## thiG, Thiazole synthase, Bacillus subtilis

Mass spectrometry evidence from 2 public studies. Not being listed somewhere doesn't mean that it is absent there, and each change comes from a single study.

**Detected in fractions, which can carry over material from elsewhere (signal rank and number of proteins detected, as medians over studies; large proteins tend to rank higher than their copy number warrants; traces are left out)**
* cultured cells, cytosol: #150 of 1100 (1 study)

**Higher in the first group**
* pellicle biofilm of Bacillus subtilis NCIB 3610; 20 h vs 8 h of biofilm growth: 8.6× (n=3)
* pellicle biofilm of Bacillus subtilis NCIB 3610; 32 h vs 8 h of biofilm growth: 24× (n=3)